Title: Escherichia coli phoQ (Sensor protein PhoQ)

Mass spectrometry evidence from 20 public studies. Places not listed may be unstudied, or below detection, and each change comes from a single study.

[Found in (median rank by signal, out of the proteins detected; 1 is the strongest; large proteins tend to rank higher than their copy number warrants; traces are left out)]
cultured cells | no. 1400 of 2300 (13 studies, middle half 1300 to 1600)
cultured cells (Escherichia coli with Escherichia virus T7) | no. 1800 of 2700 (1 study)
biofilm | no. 1800 of 2600 (1 study)
biofilm (Proteus mirabilis with Escherichia coli) | no. 3500 of 5300 (1 study)

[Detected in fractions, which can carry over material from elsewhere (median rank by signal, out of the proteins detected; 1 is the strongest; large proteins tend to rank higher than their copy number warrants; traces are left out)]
cultured cells, membrane vesicles, gradient fraction 2 | no. 220 of 760 (1 study)
cultured cells, membrane vesicles, gradient fraction 4 | no. 350 of 2000 (1 study)
cultured cells, membrane vesicles, gradient fraction 3 | no. 340 of 1600 (1 study)
cultured cells, membrane vesicles, gradient fraction 5 | no. 400 of 2000 (1 study)
cultured cells, membrane vesicles, gradient fraction 6 | no. 470 of 2000 (1 study)
cultured cells, membranes | no. 530 of 2000 (1 study)
cultured cells, membrane vesicles, gradient fraction 7 | no. 560 of 2000 (1 study)
cultured cells, membrane vesicles, gradient fraction 11 | no. 560 of 1900 (1 study)
cultured cells, protein aggregates | no. 680 of 2400 (1 study)

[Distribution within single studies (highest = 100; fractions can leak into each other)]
fractions of cultured cells: membrane vesicles, gradient fraction 4 100, membrane vesicles, gradient fraction 3 89, membrane vesicles, gradient fraction 5 82, membrane vesicles, gradient fraction 2 69, down to membrane vesicles 37

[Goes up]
ssrA deletion vs wild type, both with pMW118 vector, in Escherichia coli BW25113 cultures carrying the pMW118 vector: quantified only in ΔssrA (n=3)
rpoB H526Y mutant vs wild type, in Escherichia coli MG1655 cultures grown to mid-log phase: 2.9× (n=3)

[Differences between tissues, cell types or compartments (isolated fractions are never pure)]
Tris/Triton X-100-soluble fraction vs Tris-soluble fraction, in Escherichia coli K-12 MG1655 cells grown in LB to early stationary phase: quantified only in Triton-soluble (n=3)